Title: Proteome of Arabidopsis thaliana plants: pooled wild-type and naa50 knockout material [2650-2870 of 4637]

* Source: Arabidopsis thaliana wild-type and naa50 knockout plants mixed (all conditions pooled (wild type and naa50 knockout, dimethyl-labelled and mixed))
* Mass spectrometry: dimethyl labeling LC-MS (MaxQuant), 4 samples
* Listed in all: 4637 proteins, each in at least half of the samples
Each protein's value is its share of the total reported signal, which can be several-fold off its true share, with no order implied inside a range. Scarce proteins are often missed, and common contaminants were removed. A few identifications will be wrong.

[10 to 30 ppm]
* AAP19-1/AAP19-2, AP-1 complex subunit sigma-1
* AATP2, ADP,ATP carrier protein 2, chloroplastic
* ABCB21, ABC transporter B family member 21
* ABCC4, ABC transporter C family member 4
* ABCF5, ABC transporter F family member 5
* ABCG7, ABC transporter G family member 7
* ACA2, Calcium-transporting ATPase 2, plasma membrane-type
* ACBP6, Acyl-CoA-binding domain-containing protein 6
* ACT11, Actin-11
* ACX1.2, Putative peroxisomal acyl-coenzyme A oxidase 1.2
* AGAL2, Alpha-galactosidase 2
* AGD9, Probable ADP-ribosylation factor GTPase-activating protein AGD9
* AHB2, Anaerobic nitrite reductase AHB2
* ALS, Acetolactate synthase, chloroplastic
* ALY4, THO complex subunit 4D
* ANN4, Annexin D4
* AOX1A, Ubiquinol oxidase 1a, mitochondrial
* ARGAH1, Arginase 1, mitochondrial
* ASA2, Anthranilate synthase alpha subunit 2, chloroplastic
* AT1G06460.1, ALPHA-CRYSTALLIN DOMAIN 31.2,alpha-crystallin domain 32.1
* At1g07970, Cytochrome B561, amino-terminal protein
* At1g21065, Uncharacterized protein At1g21065
* At1g22410, Phospho-2-dehydro-3-deoxyheptonate aldolase
* At1g52780, RING-type E3 ubiquitin transferase
* At1g55890, Small ribosomal subunit protein mS78 (rPPR3a)
* At1g56000, FAD/NAD(P)-binding oxidoreductase family protein
* At1g61730, Probable transcription factor At1g61730
* At1g69250, Uncharacterized protein
* At1g75680, Endoglucanase 10
* At1g77670, At1g77670
* At1g79010/At1g16700, NADH dehydrogenase [ubiquinone] iron-sulfur protein 8-A, mitochondrial
* At1g80500, Trafficking protein particle complex subunit 2
* At2g02050, NADH dehydrogenase [ubiquinone] 1 beta subcomplex subunit 7
* At2g03980, GDSL esterase/lipase At2g03980
* AT2G04039.2
* At2g04420, Polynucleotidyl transferase, ribonuclease H-like superfamily protein
* At2g17340, Damage-control phosphatase At2g17340
* At2g17972, Expressed protein
* At2g29290/SAG13, Tropinone reductase homolog At2g29290
* At2g33255, Haloacid dehalogenase-like hydrolase domain-containing protein At2g33255
* At2g33840, Tyrosine--tRNA ligase 1, cytoplasmic
* At2g34310, Uncharacterized protein
* At2g35010, Thioredoxin O1, mitochondrial
* At2g37230, Large ribosomal subunit protein mL102 (rPPR5)
* At2g37500, Arginine biosynthesis bifunctional protein ArgJ, chloroplastic
* At2g37540, NAD(P)-binding Rossmann-fold superfamily protein
* At2g42770, Expressed protein
* At2g43945, Cysteine sulfinate desulfinase/cysteine desulfurase and related enzymes
* At2g44760, Dihydroorotate dehydrogenase (DUF3598)
* At2g46100, (thale cress) hypothetical protein
* At3g01660, At3g01660
* At3g02420, AT3g02420/F16B3_5
* At3g03980, NADPH-dependent aldehyde reductase-like protein, chloroplastic
* AT3G08600.1
* At3g09050, 8-amino-7-oxononanoate synthase
* At3g10840, Alpha/beta-Hydrolases superfamily protein
* At3g11800, (thale cress) hypothetical protein
* At3g27570, AT3g27570/MMJ24_12
* At3g28760, 3-dehydroquinate synthase
* At3g49140, Uncharacterized protein At3g49140
* At4g00165, Putative lipid-binding protein At4g00165
* AT4G10750.1
* AT4G16060.1
* At4g16380, Heavy metal transport/detoxification superfamily protein
* At4g17470, Alpha/beta-Hydrolases superfamily protein
* At4g26210, Copia-like retroelement pol polyprotein
* At4g27720.1, Molybdate-anion transporter
* At4g28706, PfkB-like carbohydrate kinase family protein
* At5g02560, Probable histone H2A.4
* At5g10730, NAD(P)-binding domain-containing protein
* At5g11900, Translation machinery-associated protein 22
* At5g18420, CCR4-NOT transcription complex subunit 11
* At5g18950, Pentatricopeptide repeat-containing protein At5g18950
* At5g19370, Rhodanese-like/PpiC domain-containing protein 12, chloroplastic
* At5g19850, AB hydrolase-1 domain-containing protein
* At5g37475, Eukaryotic translation initiation factor 3 subunit J
* At5g38930, Germin-like protein subfamily 1 member 10
* At5g42850, Thioredoxin-like protein Clot
* At5g45510, Probable disease resistance protein At5g45510
* At5g54750, Trafficking protein particle complex subunit
* At5g56590, Glucan endo-1,3-beta-glucosidase 13
* At5g58800, Probable NAD(P)H dehydrogenase (quinone) FQR1-like 3
* At5g62140, Uncharacterized protein At5g62140
* AT5G62720.1
* At5g65840, Thioredoxin superfamily protein
* ATTI3, Defensin-like protein 194
* B''BETA/B''GAMMA, Serine/threonine protein phosphatase 2A regulatory subunit B''beta
* BAM1, Beta-amylase 1, chloroplastic
* BCCP1, Biotin carboxyl carrier protein of acetyl-CoA carboxylase 1, chloroplastic
* BIR2, Inactive LRR receptor-like serine/threonine-protein kinase BIR2
* CBSCBSPB3, CBS domain-containing protein CBSCBSPB3
* CER2, Protein ECERIFERUM 2
* CHR11/CHR17, ISWI chromatin-remodeling complex ATPase CHR11
* CID4, Polyadenylate-binding protein-interacting protein 4
* CLPX1, CLP protease regulatory subunit CLPX1, mitochondrial
* CML27, Probable calcium-binding protein CML27
* CPP1, Protein CHAPERONE-LIKE PROTEIN OF POR1, chloroplastic
* CRD, 12S seed storage protein CRD
* CRR41, Protein CHLORORESPIRATORY REDUCTION 41, chloroplastic
* CUL1, Cullin-1
* CYP71A22, Cytochrome P450 71A22
* CYP71B28, Cytochrome P450 71B28
* DHDPS2, 4-hydroxy-tetrahydrodipicolinate synthase 2, chloroplastic
* DJ1B, Protein DJ-1 homolog B
* DJA6, Chaperone protein dnaJ A6, chloroplastic
* DRT102, DNA damage-repair/toleration protein DRT102
* DWF5, 7-dehydrocholesterol reductase
* DXS, 1-deoxy-D-xylulose-5-phosphate synthase, chloroplastic
* EGY1, Probable zinc metalloprotease EGY1, chloroplastic
* EIF4B2, Eukaryotic translation initiation factor 4B2
* ENO1, Enolase 1, chloroplastic
* ENO3, Cytosolic enolase 3
* ENODL13, Early nodulin-like protein 13
* ERDJ3B, DnaJ protein ERDJ3B
* EXL1, Protein EXORDIUM-like 1
* EXLA1, Expansin-like A1
* FAMT, Farnesoic acid carboxyl-O-methyltransferase
* FDH, 3-ketoacyl-CoA synthase 10
* FKBP12, Peptidyl-prolyl cis-trans isomerase FKBP12
* FKBP15-2, Peptidyl-prolyl cis-trans isomerase FKBP15-2
* FLN1, Fructokinase-like 1, chloroplastic
* FLR1, Leucine-rich repeat protein FLOR 1
* FOX5/FOX3, Berberine bridge enzyme-like 7
* FUC95A, Alpha-L-fucosidase 2
* G6PD6, Glucose-6-phosphate 1-dehydrogenase 6, cytoplasmic
* GEM, GLABRA2 expression modulator
* GPT1/GPT2, Glucose-6-phosphate/phosphate translocator 1, chloroplastic
* GRXS15, Monothiol glutaredoxin-S15, mitochondrial
* HAG2, Histone acetyltransferase type B catalytic subunit
* HDT3, Histone deacetylase HDT3
* HISN5A/HISN5B, Imidazoleglycerol-phosphate dehydratase 1, chloroplastic
* HPD, 4-hydroxyphenylpyruvate dioxygenase
* HSP90-1, Heat shock protein 90-1
* HSR4, Protein HYPER-SENSITIVITY-RELATED 4
* IPUT1, Inositol phosphorylceramide glucuronosyltransferase 1
* IQD2, Protein IQ-DOMAIN 2
* KIN1, Stress-induced protein KIN1
* LECRK41, L-type lectin-domain containing receptor kinase IV.1
* LLG1, GPI-anchored protein LLG1
* LTP3, Non-specific lipid-transfer protein 3
* MAP2B, Methionine aminopeptidase 2B
* MDH2, Malate dehydrogenase 2, cytoplasmic
* MENB, 1,4-dihydroxy-2-naphthoyl-CoA synthase, peroxisomal
* MES3, Methylesterase 3
* MIC10, MICOS complex subunit MIC10
* MKK5/MKK4, Mitogen-activated protein kinase kinase 5
* MORF8, Multiple organellar RNA editing factor 8, chloroplastic/mitochondrial
* MORF9, Multiple organellar RNA editing factor 9, chloroplastic
* MOS11, Protein MODIFIER OF SNC1 11
* NAT6, Nucleobase-ascorbate transporter 6
* NDB1, External alternative NAD(P)H-ubiquinone oxidoreductase B1, mitochondrial
* NIA1, Nitrate reductase [NADH] 1
* NPF2.10, Protein NRT1/ PTR FAMILY 2.10
* NUDT19, Nudix hydrolase 19, chloroplastic
* NUP50A, Nuclear pore complex protein NUP50A
* OL2, Oleosin 20.3 kDa
* OVA7, Serine--tRNA ligase, chloroplastic/mitochondrial
* PABN1, Polyadenylate-binding protein 1
* PAL1, Phenylalanine ammonia-lyase 1
* PANK2, Pantothenate kinase 2
* PCBER1, Phenylcoumaran benzylic ether reductase 1
* PDF1A, Peptide deformylase 1A, chloroplastic/mitochondrial
* PDIL1-6, Protein disulfide isomerase-like 1-6
* PER17, Peroxidase 17
* PER38, Peroxidase 38
* PER54, Peroxidase 54
* PES1, Phytyl ester synthase 1, chloroplastic
* PGRL1B, PGR5-like protein 1B, chloroplastic
* PLR1, Pyridoxal reductase, chloroplastic
* PNSB5, Photosynthetic NDH subunit of subcomplex B 5, chloroplastic
* PNSL4, Photosynthetic NDH subunit of lumenal location 4, chloroplastic
* POT3, Potassium transporter 3
* PSAT2, Phosphoserine aminotransferase 2, chloroplastic
* PSP, Phosphoserine phosphatase, chloroplastic
* PUR3, Phosphoribosylglycinamide formyltransferase, chloroplastic
* PVA41, Vesicle-associated protein 4-1
* RABE1A, Ras-related protein RABE1a
* RANBP1C, Ran-binding protein 1 homolog c
* RBP45C, Polyadenylate-binding protein RBP45C
* RD21C, Probable cysteine protease RD21C
* RER1B, Protein RER1B
* RHIP1, RGS1-HXK1-interacting protein 1
* RPL9D, Large ribosomal subunit protein uL6x
* RPP1C, Large ribosomal subunit protein P1y
* RPP8L4, Probable disease resistance RPP8-like protein 4
* RPS11B, Small ribosomal subunit protein uS17y
* RTNLB3, Reticulon-like protein B3
* SDH7B, Succinate dehydrogenase subunit 7B, mitochondrial
* SE, Serrate RNA effector molecule
* SEC221, 25.3 kDa vesicle transport protein SEC22-1
* SEC8, Exocyst complex component SEC8
* SMC1, Structural maintenance of chromosomes protein 1
* SMC3, Structural maintenance of chromosomes protein 3
* SOT17, Cytosolic sulfotransferase 17
* SR34A, Serine/arginine-rich splicing factor SR34A
* STKL1, Transcription factor STKL1
* SUC1, Sucrose transport protein SUC1
* SUC2, Sucrose transport protein SUC2
* SYNC2, Asparagine--tRNA ligase, cytoplasmic 2
* TGG5, Myrosinase 5
* TIF3F1, Eukaryotic translation initiation factor 3 subunit F
* TIM9, Mitochondrial import inner membrane translocase subunit TIM9
* TIR, Toll/interleukin-1 receptor-like protein
* TL20.3, Thylakoid lumenal protein TL20.3, chloroplastic
* TMN2, Transmembrane 9 superfamily member 2
* TOL1, TOM1-like protein 1
* TOM2AH1, Tetraspanin-20
* TOPP2/TOPP5, Serine/threonine-protein phosphatase PP1 isozyme 2
* TPS5, Alpha,alpha-trehalose-phosphate synthase [UDP-forming] 5
* TUBA1, Tubulin alpha-1 chain
* UCH2, Ubiquitin carboxyl-terminal hydrolase 2
* UGD3, UDP-glucose 6-dehydrogenase 3
* UGT71B1, UDP-glycosyltransferase 71B1
* UKL1/UKL2, Uridine/cytidine kinase UKL1, chloroplastic
* USP, UDP-sugar pyrophosphorylase
* UXS1, UDP-glucuronic acid decarboxylase 1
* UXS2/UXS4, UDP-glucuronic acid decarboxylase 2
* VPS2.1, Vacuolar protein sorting-associated protein 2 homolog 1
* XDH1/XDH2, Xanthine dehydrogenase 1
* XPT, Xylulose 5-phosphate/phosphate translocator, chloroplastic
* YBEY, Endoribonuclease YBEY, chloroplastic